## Protein composition of amyloid fibrils purified from the spleen of Serpine1-knockout mice with senile APOA2 amyloidosis

Mice can develop a senile systemic amyloidosis in which apolipoprotein A-II, a major protein of high-density lipoprotein, misfolds and deposits as fibrils in many organs, including the spleen. These mice lack Serpine1, which encodes plasminogen activator inhibitor-1 (PAI-1), the main inhibitor of the plasminogen activators that drive fibrinolysis. Amyloid fibrils were extracted from spleen and digested with thermolysin rather than trypsin before identification.

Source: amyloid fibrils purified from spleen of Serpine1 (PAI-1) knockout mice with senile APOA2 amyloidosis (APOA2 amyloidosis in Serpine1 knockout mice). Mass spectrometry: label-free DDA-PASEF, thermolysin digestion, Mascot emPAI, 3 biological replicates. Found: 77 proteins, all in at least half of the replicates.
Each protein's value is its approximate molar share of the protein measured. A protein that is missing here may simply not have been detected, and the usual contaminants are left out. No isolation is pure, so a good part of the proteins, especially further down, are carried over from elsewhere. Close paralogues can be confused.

| rank | gene | name | amount (%) | annotated in |
| --- | --- | --- | --- | --- |
| 1 | Apoa2 | Apolipoprotein A-II | 84 | secreted |
| 2 | Apoe | Apolipoprotein E | 1.1 | secreted and extracellular space |
| 3 | Ighm | Immunoglobulin heavy constant mu | 0.97 | secreted and cell membrane |
| 4 | Col6a2 | Collagen alpha-2(VI) chain | 0.67 | secreted and extracellular space |
| 5 | Col6a1 | Collagen alpha-1(VI) chain | 0.54 | secreted and extracellular space |
| 6 | Apcs | Serum amyloid P-component | 0.54 | secreted |
| 7 | Anxa5 | Annexin A5 | 0.46 |  |
| 8 | Alb | Albumin | 0.46 | secreted |
| 9 | Igkc | Immunoglobulin kappa constant | 0.45 |  |
| 10 | Vtn | Vitronectin | 0.44 | secreted and extracellular space |
| 11 | Anxa2 | Annexin A2 | 0.43 | secreted and extracellular space |
| 12 | H4c1 | Histone H4 | 0.41 | nucleus and chromosome |
| 13 | Fgg | Fibrinogen gamma chain | 0.41 | secreted |
| 14 | Hbb-b1 | Hemoglobin subunit beta-1 | 0.41 |  |
| 15 | H3c1 | Histone H3.1 | 0.31 | nucleus and chromosome |
| 16 | Actb | Actin, cytoplasmic 1 | 0.31 | cytoplasm and cytoskeleton |
| 17 | H2bc3 | Histone H2B type 1-B | 0.29 | nucleus and chromosome |
| 18 | Anxa6 | Annexin A6 | 0.28 | cytoplasm and melanosome |
| 19 | Mfge8 | Lactadherin | 0.26 | membrane and secreted |
| 20 | Hba | Hemoglobin subunit alpha | 0.26 |  |
| 21 | Rhoa | Transforming protein RhoA | 0.26 | cell membrane and cytoplasm |
| 22 | P01659 | Ig kappa chain V-III region TEPC 124 | 0.26 |  |
| 23 | Fgb | Fibrinogen beta chain | 0.26 | secreted |
| 24 | Clu | Clusterin | 0.25 | secreted and nucleus |
| 25 | Calr | Calreticulin | 0.22 | endoplasmic reticulum and cytoplasm |
| 26 | C9 | Complement component C9 | 0.22 | secreted and target cell membrane |
| 27 | Hspa5 | Endoplasmic reticulum chaperone BiP | 0.2 | endoplasmic reticulum and melanosome |
| 28 | Jchain | Immunoglobulin J chain | 0.2 | secreted |
| 29 | Pla1a | Phospholipase A1 member A | 0.17 | secreted |
| 30 | Cav1 | Caveolin-1 | 0.17 | Golgi and cell membrane |
| 31 | Psap | Prosaposin | 0.16 | secreted and lysosome |
| 32 | Anxa1 | Annexin A1 | 0.15 | nucleus and cytoplasm |
| 33 | Asah1 | Acid ceramidase | 0.14 | lysosome and secreted |
| 34 | Ifitm2 | Interferon-induced transmembrane protein 2 | 0.14 | cell membrane and lysosome |
| 35 | Pla2g2d | Group IID secretory phospholipase A2 | 0.14 | secreted and cell membrane |
| 36 | Apod | Apolipoprotein D | 0.14 | secreted |
| 37 | C8b | Complement component C8 beta chain | 0.11 | secreted and target cell membrane |
| 38 | Anxa4 | Annexin A4 | 0.098 | zymogen granule membrane |
| 39 | Lrp1 | Prolow-density lipoprotein receptor-related protein 1 | 0.095 | cell membrane and membrane |
| 40 | Bsg | Basigin | 0.095 | cell membrane and photoreceptor inner segment |
| 41 | Ctsd | Cathepsin D | 0.095 | lysosome and melanosome |
| 42 | Ambp | Protein AMBP | 0.094 | secreted and endoplasmic reticulum |
| 43 | H2-K1 | H-2 class I histocompatibility antigen, K-B alpha chain | 0.094 | membrane |
| 44 | Dnase1 | Deoxyribonuclease-1 | 0.092 | secreted and zymogen granule |
| 45 | C8g | Complement component C8 gamma chain | 0.091 | secreted and target cell membrane |
| 46 | Npnt | Nephronectin | 0.089 | secreted and extracellular space |
| 47 | Col6a4 | Collagen alpha-4(VI) chain | 0.088 | secreted and extracellular space |
| 48 | Itgb1 | Integrin beta-1 | 0.087 | cell membrane and cell projection |
| 49 | Pdia3 | Protein disulfide-isomerase A3 | 0.085 | endoplasmic reticulum and melanosome |
| 50 | C3 | Complement C3 | 0.082 | secreted and cell surface |
| 51 | Ephx1 | Epoxide hydrolase 1 | 0.08 | microsome membrane and endoplasmic reticulum |
| 52 | Ppt1 | Palmitoyl-protein thioesterase 1 | 0.08 | lysosome and secreted |
| 53 | Cd36 | Platelet glycoprotein 4 | 0.078 | cell membrane and apical cell membrane |
| 54 | Itga1 | Integrin alpha-1 | 0.077 | membrane |
| 55 | P4hb | Protein disulfide-isomerase | 0.076 | endoplasmic reticulum and melanosome |
| 56 | Anxa3 | Annexin A3 | 0.075 |  |
| 57 | Atp5f1b | ATP synthase F(1) complex catalytic subunit beta, mitochondrial | 0.074 | mitochondrion |
| 58 | C5 | Complement C5 | 0.073 | secreted and target cell membrane |
| 59 | Lman1 | Protein ERGIC-53 | 0.073 | endoplasmic reticulum and Golgi |
| 60 | Ccn1 | CCN family member 1 | 0.071 | secreted |
| 61 | Apoa4 | Apolipoprotein A-IV | 0.068 | secreted |
| 62 | Mpo | Myeloperoxidase | 0.065 | lysosome |
| 63 | Slc44a2 | Choline transporter-like protein 2 | 0.063 | cell membrane and mitochondrion |
| 64 | Hspa9 | Stress-70 protein, mitochondrial | 0.057 |  |
| 65 | Stoml2 | Stomatin-like protein 2, mitochondrial | 0.055 | cell membrane and mitochondrion |
| 66 | Pdia4 | Protein disulfide-isomerase A4 | 0.051 | endoplasmic reticulum and melanosome |
| 67 | C8a | Complement component C8 alpha chain | 0.041 | secreted and target cell membrane |
| 68 | Agrn | Agrin | 0.038 | synapse and cell membrane |
| 69 | Rpn1 | Dolichyl-diphosphooligosaccharide--protein glycosyltransferase subunit 1 | 0.038 | endoplasmic reticulum |
| 70 | Itgb2 | Integrin beta-2 | 0.038 | cell membrane and membrane raft |
| 71 | Dgkg | Diacylglycerol kinase gamma | 0.038 | membrane and cytoplasm |
| 72 | Nucb1 | Nucleobindin-1 | 0.037 | Golgi and cytoplasm |
| 73 | Hsp90b1 | Endoplasmin | 0.037 | endoplasmic reticulum and sarcoplasmic reticulum lumen |
| 74 | Fga | Fibrinogen alpha chain | 0.036 | secreted |
| 75 | Itga9 | Integrin alpha-9 | 0.033 | membrane |
| 76 | Itga8 | Integrin alpha-8 | 0.033 | membrane and cell membrane |
| 77 | Pcnx4 | Pecanex-like protein 4 | 0.025 | membrane |

Apolipoprotein A-II makes up most of the signal, as expected for fibrils built from it. Several of the next-ranked proteins are classic companions of amyloid deposits: apolipoprotein E, serum amyloid P component, clusterin, vitronectin and apolipoprotein A-IV, along with collagen VI chains, annexins and complement components. Fibril extracts also carry co-purifying blood and tissue material, such as hemoglobin, fibrinogen, immunoglobulins and histones, so not every listed protein is part of the fibril itself.